Title: Igkv4-58 – Immunoglobulin kappa variable 4-58, Mus musculus [A0A075B5M3]

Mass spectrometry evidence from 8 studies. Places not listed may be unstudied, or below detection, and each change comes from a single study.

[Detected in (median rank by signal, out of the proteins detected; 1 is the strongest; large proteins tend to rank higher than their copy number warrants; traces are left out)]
• afferent mesenteric lymph	rank 150 of 330 (1 study)
• bloodstream-form parasites (Trypanosoma brucei brucei with Mus musculus)	rank 730 of 5300 (1 study)
• efferent mesenteric lymph	rank 200 of 350 (1 study)
• synovial fluid	rank 990 of 2000 (1 study)
• intestine	rank 3200 of 8000 (1 study)
• lung	rank 6500 of 9700 (1 study)

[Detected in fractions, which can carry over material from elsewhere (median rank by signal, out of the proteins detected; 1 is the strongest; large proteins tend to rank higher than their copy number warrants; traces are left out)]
• blood serum, VLDL	rank 22 of 960 (1 study)
• blood serum, chylomicrons	rank 15 of 320 (1 study)

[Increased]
• 12 days after Trypanosoma brucei brucei infection vs before infection, in control Black mice, in blood plasma of C57BL/6 (Black) mice: 4.3x (n=3)
• 12 days after Trypanosoma brucei brucei infection vs before infection, in haptoglobin-knockout mice, in blood plasma of haptoglobin-knockout mice: 16x (n=3)
• CDAHFD vs regular chow, in liver of mice: 1.8x (n=6)

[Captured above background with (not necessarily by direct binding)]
• anti-TPR IP vs control rabbit serum IP, in immunoprecipitates from wild-type E16.5 foetal testes of mice: 2.9x (n=3)